Title: Danio rerio Ankyrin repeat and sterile alpha motif domain-containing protein 1B (anks1b)

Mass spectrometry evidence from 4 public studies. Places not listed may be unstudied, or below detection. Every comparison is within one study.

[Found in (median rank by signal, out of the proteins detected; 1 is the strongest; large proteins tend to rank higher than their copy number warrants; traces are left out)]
  retina: #420 of 1300 (1 study)
  brain: #540 of 800 (1 study)
  atrium: #2400 of 5300 (1 study)
  ventricle: #2500 of 5000 (1 study)
  liver: #2600 of 5200 (1 study)